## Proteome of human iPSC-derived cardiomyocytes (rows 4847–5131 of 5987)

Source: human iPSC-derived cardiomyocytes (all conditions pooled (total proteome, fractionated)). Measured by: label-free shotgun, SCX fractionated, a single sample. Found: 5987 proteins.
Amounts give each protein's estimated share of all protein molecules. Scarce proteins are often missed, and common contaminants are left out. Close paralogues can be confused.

EIF2AK4: 1.4 ppm; WDR75: 1.4 ppm; C17orf113: 1.4 ppm; RAD9B: 1.4 ppm; AGT: 1.4 ppm; DHX38: 1.4 ppm; UBE2R2: 1.4 ppm; ACACB: 1.4 ppm; AKT1: 1.4 ppm; FAM186A: 1.4 ppm; ZCCHC3: 1.4 ppm; SIN3B: 1.4 ppm; PPP1R13B: 1.4 ppm; MITF: 1.4 ppm; NDE1: 1.4 ppm; NOP14: 1.4 ppm; AKNAD1: 1.4 ppm; GCLC: 1.4 ppm; FBXO22: 1.4 ppm; SETMAR: 1.4 ppm; TRIM58: 1.4 ppm; PMFBP1: 1.4 ppm; TRAFD1: 1.4 ppm; COG5: 1.4 ppm; NPEPL1: 1.4 ppm; CACNA2D2: 1.4 ppm; CHGA: 1.4 ppm; MDM1: 1.4 ppm; KIF18A: 1.4 ppm.
MTHFD2: 1.4 ppm; CFAP161: 1.4 ppm; DCLK2: 1.3 ppm; SLC35E1: 1.3 ppm; SEPTIN14: 1.3 ppm; VPS51: 1.3 ppm; C4orf50: 1.3 ppm; ADAM17: 1.3 ppm; CKAP2: 1.3 ppm; ICE2: 1.3 ppm; UBR5: 1.3 ppm; CACNA1D: 1.3 ppm; DCAF13: 1.3 ppm; SDK2: 1.3 ppm; LDHD: 1.3 ppm; OPTN: 1.3 ppm; MGA: 1.3 ppm; BMS1: 1.3 ppm; NAB1: 1.3 ppm; CEP72: 1.3 ppm; SLC30A5: 1.3 ppm; PAPOLA: 1.3 ppm; CAPG: 1.3 ppm; NGDN: 1.3 ppm; IQCD: 1.3 ppm; VPS39: 1.3 ppm; PAIP2B: 1.3 ppm; DOHH: 1.3 ppm; FRMD6: 1.3 ppm.
KIF22: 1.3 ppm; SLC25A52: 1.3 ppm; DNAAF5: 1.3 ppm; RBM15B: 1.3 ppm; MTHFR: 1.3 ppm; CMYA5: 1.3 ppm; MED16: 1.3 ppm; YY1AP1: 1.3 ppm; SPAG5: 1.3 ppm; LRRTM3: 1.3 ppm; SPATA31F3: 1.3 ppm; POLQ: 1.3 ppm; DHX37: 1.3 ppm; VPS35L: 1.3 ppm; SUPT20H: 1.3 ppm; PNPLA6: 1.3 ppm; RNF31: 1.3 ppm; CC2D1A: 1.3 ppm; MXRA5: 1.3 ppm; PUS10: 1.3 ppm; AFAP1L2: 1.3 ppm; BRD9: 1.3 ppm; SGSM3: 1.3 ppm; BCR: 1.3 ppm; KAT8: 1.3 ppm; PPP2R3A: 1.3 ppm; TBC1D24: 1.3 ppm; ZFYVE16: 1.3 ppm; GUCY1A1: 1.3 ppm.
AFAP1: 1.3 ppm; ITGA2: 1.3 ppm; EFCAB14: 1.3 ppm; PRKCQ: 1.3 ppm; GCC2: 1.3 ppm; TRAPPC11: 1.3 ppm; MAPKBP1: 1.3 ppm; CCDC200: 1.2 ppm; FAT3: 1.2 ppm; SHTN1: 1.2 ppm; ZNF362: 1.2 ppm; CIT: 1.2 ppm; SNX4: 1.2 ppm; CARMIL3: 1.2 ppm; POLE: 1.2 ppm; NKPD1: 1.2 ppm; VPS11: 1.2 ppm; KIF20A: 1.2 ppm; RASA1: 1.2 ppm; ANKRD30B: 1.2 ppm; ZC3H6: 1.2 ppm; CEP290: 1.2 ppm; UHRF1: 1.2 ppm; FRYL: 1.2 ppm; CHPF: 1.2 ppm; CCDC66: 1.2 ppm; CCDC117: 1.2 ppm; ZNF598: 1.2 ppm; TXLNG: 1.2 ppm.
VWA5A: 1.2 ppm; DGKD: 1.2 ppm; UBE3C: 1.2 ppm; GATA6: 1.2 ppm; ZSWIM8: 1.2 ppm; EPHA4: 1.2 ppm; COG8: 1.2 ppm; ORC2: 1.2 ppm; PPP4R1: 1.2 ppm; PHAF1: 1.2 ppm; ARHGAP10: 1.2 ppm; KLC2: 1.2 ppm; ATXN3: 1.2 ppm; SLC7A5: 1.2 ppm; KIAA0232: 1.2 ppm; SPATS2: 1.2 ppm; GPATCH8: 1.2 ppm; PPARGC1A: 1.2 ppm; KAT6A: 1.2 ppm; ZNF148: 1.2 ppm; MORF4L2: 1.2 ppm; TET2: 1.2 ppm; MASP1: 1.2 ppm; RELCH: 1.2 ppm; KIF4B: 1.2 ppm; LARP4B: 1.2 ppm; DNAAF11: 1.2 ppm; CTC1: 1.2 ppm; ZCCHC17: 1.2 ppm.
COL6A5: 1.2 ppm; EYA3: 1.2 ppm; TERF2: 1.2 ppm; ZNF454: 1.2 ppm; ATP2B3: 1.2 ppm; HOMER3: 1.2 ppm; RECK: 1.2 ppm; ARID1B: 1.2 ppm; DPYSL5: 1.2 ppm; SLC4A1AP: 1.2 ppm; ATM: 1.2 ppm; SDE2: 1.2 ppm; LYN: 1.2 ppm; LONRF1: 1.2 ppm; TGFB2: 1.2 ppm; PPP6R1: 1.1 ppm; AATF: 1.1 ppm; PARP6: 1.1 ppm; CFAP36: 1.1 ppm; BRCA2: 1.1 ppm; GVINP1: 1.1 ppm; WDR3: 1.1 ppm; PIK3R4: 1.1 ppm; DPYD: 1.1 ppm; KIF21A: 1.1 ppm; FAT2: 1.1 ppm; FHAD1: 1.1 ppm; CTTNBP2: 1.1 ppm; TFB2M: 1.1 ppm.
HS1BP3: 1.1 ppm; SYCP1: 1.1 ppm; CHD1: 1.1 ppm; ACD: 1.1 ppm; C2orf92: 1.1 ppm; RESF1: 1.1 ppm; UBE2T: 1.1 ppm; USP1: 1.1 ppm; MED27: 1.1 ppm; TRAF2: 1.1 ppm; THSD4: 1.1 ppm; TAF2: 1.1 ppm; PKP4: 1.1 ppm; MEPCE: 1.1 ppm; NUDT12: 1.1 ppm; SELENOO: 1.1 ppm; SPTBN2: 1.1 ppm; ADGRL2: 1.1 ppm; PRR14L: 1.1 ppm; TRUB1: 1.1 ppm; MLST8: 1.1 ppm; ANAPC5: 1.1 ppm; XRN1: 1.1 ppm; LRP1B: 1.1 ppm; FAT4: 1.1 ppm; TUBGCP3: 1.1 ppm; HEATR6: 1.1 ppm; WAPL: 1.1 ppm; FSIP1: 1.1 ppm.
PCDH12: 1.1 ppm; TAX1BP1: 1.1 ppm; KLHL21: 1.1 ppm; TARS3: 1.1 ppm; PPP1R9B: 1.1 ppm; URB2: 1.1 ppm; ABCB9: 1.1 ppm; UTP15: 1.1 ppm; WIZ: 1.1 ppm; PHF3: 1.1 ppm; TCAF1: 1.1 ppm; SETBP1: 1.1 ppm; MELK: 1.1 ppm; SIGLEC1: 1.1 ppm; ASB2: 1.1 ppm; RHBDD1: 1.1 ppm; VSNL1: 1 ppm; HOOK2: 1 ppm; WDR13: 1 ppm; FLI1: 1 ppm; PTPRF: 1 ppm; INTS5: 1 ppm; TMF1: 1 ppm; KIN: 1 ppm; NKAP/NKAPL: 1 ppm; RBM19: 1 ppm; FAM118B: 1 ppm; FSIP2: 1 ppm; FNBP4: 1 ppm.
MAP9: 1 ppm; STK11IP: 1 ppm; PPIAL4A/PPIAL4F/PPIAL4E/…: 1 ppm; CILP: 1 ppm; FRAS1: 1 ppm; TBK1: 1 ppm; PIP5K1B/PIP5K1A: 1 ppm; TUT4: 1 ppm; SLC30A1: 1 ppm; CDK12: 1 ppm; STXBP2: 1 ppm; PDE11A: 1 ppm; ATAD2B: 1 ppm; NUP42: 1 ppm; DMXL1: 1 ppm; OS9: 1 ppm; DNAJC6: 1 ppm; MEN1: 1 ppm; ARHGEF12: 1 ppm; FMNL3: 1 ppm; PIGR: 1 ppm; CBR3: 1 ppm; CIAO3: 1 ppm; RTF2: 1 ppm; MYO1E: 1 ppm; CDCA8: 1 ppm; VIRMA: 1 ppm; SH3PXD2B: 1 ppm; FHIP2A: 0.99 ppm.
PIKFYVE: 0.99 ppm; ITPKB: 0.99 ppm; MEGF6: 0.99 ppm; CLCC1: 0.99 ppm; OCRL: 0.99 ppm; CUL7: 0.99 ppm; PRICKLE2: 0.99 ppm; NAALADL2: 0.98 ppm; FBXO38: 0.98 ppm; ELOA2: 0.98 ppm; STXBP1: 0.97 ppm; JARID2: 0.97 ppm; ABO: 0.97 ppm; MLH1: 0.97 ppm; PRELID3A: 0.97 ppm; NSD2: 0.97 ppm; TELO2: 0.97 ppm; SPEN: 0.97 ppm; MED31: 0.96 ppm; ANKRD7: 0.96 ppm; CCDC83: 0.96 ppm; SLC12A9: 0.96 ppm; CCDC59: 0.96 ppm; RAD21L1: 0.96 ppm.